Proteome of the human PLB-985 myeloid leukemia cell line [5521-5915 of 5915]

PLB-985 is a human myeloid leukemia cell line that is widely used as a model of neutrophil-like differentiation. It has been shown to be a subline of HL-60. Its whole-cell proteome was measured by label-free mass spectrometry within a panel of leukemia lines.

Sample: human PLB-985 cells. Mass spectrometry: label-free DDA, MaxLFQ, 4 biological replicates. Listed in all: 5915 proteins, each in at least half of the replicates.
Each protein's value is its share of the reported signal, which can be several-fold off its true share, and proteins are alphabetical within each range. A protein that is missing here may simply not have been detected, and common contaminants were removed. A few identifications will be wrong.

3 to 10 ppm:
Tyrosine-protein kinase ABL1 (ABL1); Adhesion G protein-coupled receptor E2 (ADGRE2); Alpha-ketoglutarate-dependent dioxygenase alkB homolog 4 (ALKBH4); Rho guanine nucleotide exchange factor 40 (ARHGEF40); Serine/threonine-protein kinase ATR (ATR); Beta-1,3-glucosyltransferase (B3GLCT); Uncharacterized protein C19orf47 (C19orf47); Centromere protein P (CENPP); Centrosomal protein of 152 kDa (CEP152); Centrin-3 (CETN3); Rab proteins geranylgeranyltransferase component A 2 (CHML); Carbohydrate sulfotransferase 11 (CHST11); Chondroitin sulfate synthase 1 (CHSY1); Battenin (CLN3); Cytochrome c oxidase assembly protein COX16 homolog, mitochondrial (COX16); Dachshund homolog 1 (DACH1); DENN domain-containing protein 4B (DENND4B).
DNA fragmentation factor subunit beta (DFFB); Dehydrogenase/reductase SDR family member 1 (DHRS1); DNA replication ATP-dependent helicase/nuclease DNA2 (DNA2); Dynamin-1 (DNM1); Dolichyldiphosphatase 1 (DOLPP1); Exostosin-like 2 (EXTL2); F-box/WD repeat-containing protein 11 (FBXW11); Polypeptide N-acetylgalactosaminyltransferase 3 (GALNT3); GRIP and coiled-coil domain-containing protein 1 (GCC1); Golgi-associated plant pathogenesis-related protein 1 (GLIPR2); Golgi pH regulator B (GPR89B/GPR89A); HAUS augmin-like complex subunit 2 (HAUS2); Iron-sulfur cluster co-chaperone protein HscB (HSCB); Intraflagellar transport protein 27 homolog (IFT27); Integrator complex subunit 15 (INTS15); Ras GTPase-activating-like protein IQGAP3 (IQGAP3); KAT8 regulatory NSL complex subunit 2 (KANSL2).
Kelch repeat and BTB domain-containing protein 8 (KBTBD8); Lysine-specific histone demethylase 2 (KDM1B); Kinesin light chain 2 (KLC2); Keratin, type I cytoskeletal 18 (KRT18); Kynurenine--oxoglutarate transaminase 1 (KYAT1); Serine beta-lactamase-like protein LACTB, mitochondrial (LACTB); La-related protein 1B (LARP1B); Low density lipoprotein receptor adapter protein 1 (LDLRAP1); Tumor necrosis factor receptor superfamily member 3 (LTBR); MAP3K12-binding inhibitory protein 1 (MBIP); Mediator of RNA polymerase II transcription subunit 21 (MED21); Methionine aminopeptidase 1D, mitochondrial (METAP1D); Beta-1,3-N-acetylglucosaminyltransferase manic fringe (MFNG); Alpha-1,3-mannosyl-glycoprotein 4-beta-N-acetylglucosaminyltransferase B (MGAT4B); Alpha-1,6-mannosylglycoprotein 6-beta-N-acetylglucosaminyltransferase A (MGAT5); [F-actin]-monooxygenase MICAL3 (MICAL3); Myotubularin-related protein 9 (MTMR9).
Nuclear receptor coactivator 2 (NCOA2); Adaptin ear-binding coat-associated protein 1 (NECAP1); Neuralized-like protein 4 (NEURL4); Nuclear transcription factor Y subunit alpha (NFYA); Kinetochore-associated protein NSL1 homolog (NSL1); Non-structural maintenance of chromosomes element 4 homolog A (NSMCE4A); Inositol polyphosphate 5-phosphatase OCRL (OCRL); Liprin-beta-1 (PPFIBP1); Ras-related protein Rab-22A (RAB22A); Ras-related protein Rab-2B (RAB2B); Ras-related protein Rab-4B (RAB4B); DNA repair protein RAD51 homolog 3 (RAD51C); DNA-binding protein RFXANK (RFXANK); E3 ubiquitin-protein ligase RNF13 (RNF13); RPA-interacting protein (RPAIN); SAC3 domain-containing protein 1 (SAC3D1); Selenoprotein K (SELENOK).
Protein adenylyltransferase SelO, mitochondrial (SELENOO); Peroxisomal membrane protein PMP34 (SLC25A17); Mitochondrial outer membrane protein SLC25A46 (SLC25A46); Sulfate transporter (SLC26A2); Solute carrier family 67 member A1 (SLC67A1); Small integral membrane protein 20 (SMIM20); Sorting nexin-20 (SNX20); Serine/threonine-protein kinase STK11 (STK11); Sin3 histone deacetylase corepressor complex component SDS3 (SUDS3); Synaptojanin-2-binding protein (SYNJ2BP); TBC1 domain family member 1 (TBC1D1); TRPM8 channel-associated factor 1 (TCAF1); TCF3 fusion partner (TFPT); TM2 domain-containing protein 3 (TM2D3); Transmembrane protein 256 (TMEM256); Mitochondrial import receptor subunit TOM40B (TOMM40L); Ubiquitin-associated protein 1 (UBAP1).
Ubiquitin carboxyl-terminal hydrolase 20 (USP20); V-type immunoglobulin domain-containing suppressor of T-cell activation (VSIR); WD repeat and FYVE domain-containing protein 2 (WDFY2); Protein YIPF3 (YIPF3); Transcription factor YY2 (YY2); Zinc finger and BTB domain-containing protein 40 (ZBTB40); Protein archease (ZBTB8OS); Palmitoyltransferase ZDHHC13 (ZDHHC13).

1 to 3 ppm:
AP2-associated protein kinase 1 (AAK1); 3-ketoacyl-CoA thiolase, mitochondrial (ACAA2); Acyl-CoA dehydrogenase family member 10 (ACAD10); Adenosine deaminase 2 (ADA2); Arf-GAP with dual PH domain-containing protein 1 (ADAP1); Double-stranded RNA-specific editase 1 (ADARB1); Activity-dependent neuroprotector homeobox protein 2 (ADNP2); 1-acyl-sn-glycerol-3-phosphate acyltransferase alpha (AGPAT1); AFG2-interacting ribosome maturation factor (AIRIM); Proline-rich AKT1 substrate 1 (AKT1S1); Alpha-ketoglutarate-dependent dioxygenase alkB homolog 3 (ALKBH3); Anaphase-promoting complex subunit 13 (ANAPC13); Protein angel homolog 2 (ANGEL2); Ankyrin repeat domain-containing protein 39 (ANKRD39).
AP-4 complex subunit beta-1 (AP4B1); AP-5 complex subunit beta-1 (AP5B1); Rho GTPase-activating protein 19 (ARHGAP19); ADP-ribosylation factor-like protein 6-interacting protein 6 (ARL6IP6); Ankyrin repeat and SOCS box protein 6 (ASB6); Ubiquitin-like protein ATG12 (ATG12); Autophagy-related protein 2 homolog B (ATG2B); Cysteine protease ATG4C (ATG4C); Sodium/potassium-transporting ATPase subunit beta-1 (ATP1B1); ATP synthase mitochondrial F1 complex assembly factor 2 (ATPAF2); N-acetyllactosaminide beta-1,3-N-acetylglucosaminyltransferase 2 (B3GNT2); Transcription regulator protein BACH1 (BACH1); BCL-6 corepressor (BCOR); Biogenesis of lysosome-related organelles complex 1 subunit 6 (BLOC1S6).
Uncharacterized bromodomain-containing protein 10 (BRD10); Uncharacterized protein C15orf61 (C15orf61); Uncharacterized protein C1orf122 (C1orf122); Mitochondrial protein C2orf69 (C2orf69); UPF0538 protein C2orf76 (C2orf76); Calcium-binding and coiled-coil domain-containing protein 1 (CALCOCO1); Calcium/calmodulin-dependent protein kinase type 1D (CAMK1D); Caspase recruitment domain-containing protein 6 (CARD6); Caspase-10 (CASP10); Macrosialin (CD68); Hsp90 co-chaperone Cdc37-like 1 (CDC37L1); Centromere protein T (CENPT); Centrosomal protein of 76 kDa (CEP76); Ceramide synthase 5 (CERS5).
H(+)/Cl(-) exchange transporter 3 (CLCN3); Claudin domain-containing protein 1 (CLDND1); C-type lectin domain family 11 member A (CLEC11A); CAP-Gly domain-containing linker protein 2 (CLIP2); C-Maf-inducing protein (CMIP); Consortin (CNST); Cytochrome c oxidase assembly factor 1 homolog (COA1); Coronin-2A (CORO2A); CREB-regulated transcription coactivator 2 (CRTC2); Casein kinase I isoform gamma-1 (CSNK1G1); Carboxy-terminal domain RNA polymerase II polypeptide A small phosphatase 1 (CTDSP1); Plasma membrane ascorbate-dependent reductase CYBRD1 (CYBRD1); Ubiquitin carboxyl-terminal hydrolase CYLD (CYLD); Lanosterol 14-alpha demethylase (CYP51A1).
Dystroglycan 1 (DAG1); Dual adapter for phosphotyrosine and 3-phosphotyrosine and 3-phosphoinositide (DAPP1); DENN domain-containing protein 4C (DENND4C); DEP domain-containing mTOR-interacting protein (DEPTOR); Putative pre-mRNA-splicing factor ATP-dependent RNA helicase DHX32 (DHX32); DnaJ homolog subfamily C member 15 (DNAJC15); Diphthine--ammonia ligase (DPH6); tRNA-uridine aminocarboxypropyltransferase 1 (DTWD1); tRNA-uridine aminocarboxypropyltransferase 2 (DTWD2); Segment polarity protein dishevelled homolog DVL-3 (DVL3); Erythroid differentiation-related factor 1 (EDRF1); EMILIN-2 (EMILIN2); Enhancer of polycomb homolog 1 (EPC1); EPM2A-interacting protein 1 (EPM2AIP1).
Eosinophil peroxidase (EPX); Separin (ESPL1); Nuclease EXOG, mitochondrial (EXOG); Constitutive coactivator of peroxisome proliferator-activated receptor gamma (FAM120B); Protein FAM193A (FAM193A); Protein FAM234A (FAM234A); F-BAR and double SH3 domains protein 1 (FCHSD1); Adrenodoxin, mitochondrial (FDX1); Formin-like protein 2 (FMNL2); FERM domain-containing protein 8 (FRMD8); RNA-binding protein FXR2 (FXR2); UAP56-interacting factor (FYTTD1); Guanylate-binding protein 1 (GBP1); Glycosyltransferase 8 domain-containing protein 1 (GLT8D1).
GMP reductase 1 (GMPR); Guanine nucleotide-binding protein G(I)/G(S)/G(O) subunit gamma-2 (GNG2); G-protein coupled receptor 183 (GPR183); G protein pathway suppressor 2 (GPS2); General transcription factor IIH subunit 5 (GTF2H5); GTP-binding protein 8 (GTPBP8); HAUS augmin-like complex subunit 8 (HAUS8); Histone deacetylase 8 (HDAC8); Holliday junction recognition protein (HJURP); Hexokinase-3 (HK3); HMG domain-containing protein 4 (HMGXB4); BLOC-2 complex member HPS5 (HPS5); HCLS1-binding protein 3 (HS1BP3); Basement membrane-specific heparan sulfate proteoglycan core protein (HSPG2).
Voltage-gated hydrogen channel 1 (HVCN1); Isoamyl acetate-hydrolyzing esterase 1 homolog (IAH1); Protein-S-isoprenylcysteine O-methyltransferase (ICMT); IGF-like family receptor 1 (IGFLR1); Immunoglobulin superfamily member 8 (IGSF8); INO80 complex subunit E (INO80E); Importin-13 (IPO13); IQ motif and SEC7 domain-containing protein 1 (IQSEC1); T-cell immunomodulatory protein (ITFG1); Integral membrane protein 2A (ITM2A); Protein jagged-1 (JAG1); Immunoglobulin J chain (JCHAIN); Intermediate conductance calcium-activated potassium channel protein 4 (KCNN4); BTB/POZ domain-containing protein KCTD15 (KCTD15).
Lysine-specific demethylase 2B (KDM2B); Bifunctional peptidase and arginyl-hydroxylase JMJD5 (KDM8); Kinase D-interacting substrate of 220 kDa (KIDINS220); Kelch domain-containing protein 3 (KLHDC3); KICSTOR complex protein kaptin (KPTN); Krev interaction trapped protein 1 (KRIT1); Serine/threonine-protein kinase LATS1 (LATS1); DNA ligase 4 (LIG4); Leukocyte immunoglobulin-like receptor subfamily A member 2 (LILRA2); Protein lin-54 homolog (LIN54); Protein lin-9 homolog (LIN9); Lethal(2) giant larvae protein homolog 1 (LLGL1); VIP36-like protein (LMAN2L); Lon protease homolog 2, peroxisomal (LONP2).
Acyl-CoA:lysophosphatidylglycerol acyltransferase 1 (LPGAT1); Leucine-rich repeat protein 1 (LRR1); Volume-regulated anion channel subunit LRRC8A (LRRC8A); Glycoprotein endo-alpha-1,2-mannosidase (MANEA); Microtubule-associated protein 1 light chain 3 beta (MAP1LC3B/MAP1LC3B2); Mitogen-activated protein kinase 9 (MAPK9); E3 ubiquitin-protein ligase MARCHF6 (MARCHF6); Male-enhanced antigen 1 (MEA1); Mediator of RNA polymerase II transcription subunit 31 (MED31); Ribosome assembly protein METTL17, mitochondrial (METTL17); Monoglyceride lipase (MGLL); E3 ubiquitin-protein ligase MIB1 (MIB1); Protein AF-10 (MLLT10); Protein AF-17 (MLLT6).
Cyanocobalamin reductase / alkylcobalamin dealkylase (MMACHC); Meiotic nuclear division protein 1 homolog (MND1); Adenylyltransferase and sulfurtransferase MOCS3 (MOCS3); Mpv17-like protein 2 (MPV17L2); Large ribosomal subunit protein mL52 (MRPL52); MSL complex subunit 3 (MSL3); Mitochondrial fission regulator 2 (MTFR2); Mitochondrial ribosome-associated GTPase 2 (MTG2); Methylenetetrahydrofolate reductase (NADPH) (MTHFR); Methenyltetrahydrofolate synthase domain-containing protein (MTHFSD); Phosphatidylinositol-3,5-bisphosphate 3-phosphatase MTMR2 (MTMR2); Maturin (MTURN); Multivesicular body subunit 12A (MVB12A); Deubiquitinase MYSM1 (MYSM1).
NEDD4-binding protein 2 (N4BP2); Protein NCBP2AS2 (NCBP2AS2); Arginine-hydroxylase NDUFAF5, mitochondrial (NDUFAF5); NADH dehydrogenase (ubiquinone) complex I, assembly factor 6 (NDUFAF6); Nectin-2 (NECTIN2); Neugrin (NGRN); NACHT, LRR and PYD domains-containing protein 2 (NLRP2); GATOR1 complex protein NPRL3 (NPRL3); COUP transcription factor 2 (NR2F2/NR2F1); Nuclear exosome regulator NRDE2 (NRDE2); Non-structural maintenance of chromosomes element 3 homolog (NSMCE3); Nucleoredoxin (NXN); Obscurin-like protein 1 (OBSL1); ORM1-like protein 2 (ORMDL2).
Oxysterol-binding protein-related protein 11 (OSBPL11); Oxysterol-binding protein-related protein 3 (OSBPL3); tRNA N6-adenosine threonylcarbamoyltransferase, mitochondrial (OSGEPL1); Osteopetrosis-associated transmembrane protein 1 (OSTM1); OTU domain-containing protein 7B (OTUD7B); PAXIP1-associated glutamate-rich protein 1 (PAGR1); Protein mono-ADP-ribosyltransferase PARP10 (PARP10); Protein mono-ADP-ribosyltransferase PARP14 (PARP14); Pyruvate carboxylase, mitochondrial (PC); Propionyl-CoA carboxylase beta chain, mitochondrial (PCCB); Plasmanylethanolamine desaturase 1 (PEDS1); Glucose 1,6-bisphosphate synthase (PGM2L1); Polyhomeotic-like protein 3 (PHC3); PHD finger protein 21A (PHF21A).
Phosphatidylinositol 4-kinase type 2-beta (PI4K2B); GPI ethanolamine phosphate transferase 3, catalytic subunit (PIGO); Pituitary homeobox 1 (PITX1); DNA-directed DNA/RNA polymerase mu (POLM); DNA-directed RNA polymerase I subunit RPA12 (POLR1H); Phosphopantothenoylcysteine decarboxylase (PPCDC); Protein phosphatase 1 regulatory subunit 3D (PPP1R3D); Melanoma antigen preferentially expressed in tumors (PRAME); Protein arginine N-methyltransferase 6 (PRMT6); Protein arginine N-methyltransferase 9 (PRMT9); Major prion protein (PRNP); Proline-rich protein 11 (PRR11); Proline-rich protein 12 (PRR12); Serine protease 57 (PRSS57).
Protein prenyltransferase alpha subunit repeat-containing protein 1 (PTAR1); Prostaglandin F2 receptor negative regulator (PTGFRN); Poliovirus receptor (PVR); Paxillin (PXN); Ras-related protein Rab-7L1 (RAB29); Ras-related protein Rab-37 (RAB37); GEL complex subunit OPTI (RAB5IF); Prenylated Rab acceptor protein 1 (RABAC1); DNA repair and recombination protein RAD54B (RAD54B); Retinoic acid-induced protein 1 (RAI1); RNA binding protein fox-1 homolog 2 (RBFOX2/RBFOX1); Probable RNA-binding protein 18 (RBM18); Probable RNA-binding protein 23 (RBM23); RNA-binding protein 38 (RBM38/RBM24).
Reticulocalbin-1 (RCN1); Reticulophagy regulator 2 (RETREG2); Regulatory factor X-associated protein (RFXAP); Eosinophil cationic protein (RNASE3); E3 ubiquitin-protein ligase RNF149 (RNF149); RING-box protein 2 (RNF7); Ribonuclease P protein subunit p21 (RPP21); Ribosomal protein S6 kinase alpha-5 (RPS6KA5); Ribonucleoside-diphosphate reductase subunit M2 B (RRM2B); Sarcosine dehydrogenase, mitochondrial (SARDH); Protein-associating with the carboxyl-terminal domain of ezrin (SCYL3); Succinate dehydrogenase assembly factor 4, mitochondrial (SDHAF4); Selenocysteine insertion sequence-binding protein 2 (SECISBP2); Sentrin-specific protease 7 (SENP7).
O-phosphoseryl-tRNA(Sec) selenium transferase (SEPSECS); Shootin-1 (SHTN1); Paired amphipathic helix protein Sin3b (SIN3B); NAD-dependent protein deacetylase sirtuin-3, mitochondrial (SIRT3); Sialin (SLC17A5); Kidney mitochondrial carrier protein 1 (SLC25A30); Solute carrier family 26 member 6 (SLC26A6); Glucose-6-phosphate exchanger SLC37A4 (SLC37A4); Zinc transporter ZIP9 (SLC39A9); Sorting nexin-4 (SNX4); Sorting nexin-8 (SNX8); Sterol O-acyltransferase 1 (SOAT1); Son of sevenless homolog 1 (SOS1); Protein sprouty homolog 2 (SPRY2).
SPRY domain-containing protein 3 (SPRYD3); SS18-like protein 2 (SS18L2); StAR-related lipid transfer protein 3 (STARD3); Syntaxin-binding protein 1 (STXBP1); Transport and Golgi organization protein 6 homolog (TANGO6); Deoxyribonuclease TATDN3 (TATDN3); TANK-binding kinase 1-binding protein 1 (TBKBP1); TRAF-interacting protein with FHA domain-containing protein A (TIFA); Metalloproteinase inhibitor 1 (TIMP1); Transmembrane channel-like protein 6 (TMC6); Transmembrane protein 106B (TMEM106B); Transmembrane protein 179B (TMEM179B); Transmembrane protein 50B (TMEM50B); Tropomodulin-1 (TMOD1).
TRAF2 and NCK-interacting protein kinase (TNIK); Tensin-3 (TNS3); Tumor protein p53-inducible protein 11 (TP53I11); Cdc42-interacting protein 4 (TRIP10); Tetraspanin-14 (TSPAN14); Transcription termination factor 1 (TTF1); Tubulin epsilon chain (TUBE1); Ubiquitin-conjugating enzyme E2 variant 3 (UEVLD); Protein unc-119 homolog A (UNC119); Ubiquitin carboxyl-terminal hydrolase 42 (USP42); UDP-glucuronic acid decarboxylase 1 (UXS1); Actin-binding protein WASF1 (WASF1); WASH complex subunit 2C (WASHC2C); WD repeat-containing protein WRAP73 (WRAP73).
YY1-associated factor 2 (YAF2); Endoribonuclease YbeY (YBEY); Tyrosine-protein kinase Yes (YES1); Protein yippee-like 5 (YPEL5); Zinc finger BED domain-containing protein 4 (ZBED4); Zinc finger and BTB domain-containing protein 14 (ZBTB14); Zinc finger and BTB domain-containing protein 2 (ZBTB2); Zinc finger and BTB domain-containing protein 21 (ZBTB21); rRNA N(6)-adenosine-methyltransferase ZCCHC4 (ZCCHC4); Zinc finger FYVE domain-containing protein 16 (ZFYVE16); Zinc finger protein 280D (ZNF280D); Zinc finger protein 740 (ZNF740); Protein zyg-11 homolog B (ZYG11B).

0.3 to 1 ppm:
Transcription factor IIIB 50 kDa subunit (BRF2); Transmembrane protein C1orf162 (C1orf162); Coiled-coil domain-containing protein 28A (CCDC28A); Cytoskeleton-associated protein 2-like (CKAP2L); DENN domain-containing protein 1A (DENND1A); Diacylglycerol kinase gamma (DGKG); Peroxisomal bifunctional enzyme (EHHADH); F-box only protein 28 (FBXO28); Vasculin-like protein 1 (GPBP1L1); Intraflagellar transport protein 20 homolog (IFT20).
Leucine-rich repeat-containing protein 1 (LRRC1); Methionyl-tRNA formyltransferase, mitochondrial (MTFMT); Sialidase-3 (NEU3); NLR family member X1 (NLRX1); Opioid growth factor receptor-like protein 1 (OGFRL1); Calcium release-activated calcium channel protein 1 (ORAI1); DNA-directed RNA polymerase III subunit RPC10 (POLR3K); Protein O-linked-mannose beta-1,4-N-acetylglucosaminyltransferase 2 (POMGNT2); PWWP domain-containing protein 2A (PWWP2A); Retinoblastoma-like protein 2 (RBL2).
Receptor-interacting serine/threonine-protein kinase 2 (RIPK2); E3 ubiquitin-protein ligase RNF31 (RNF31); TATA box-binding protein-like 1 (TBPL1).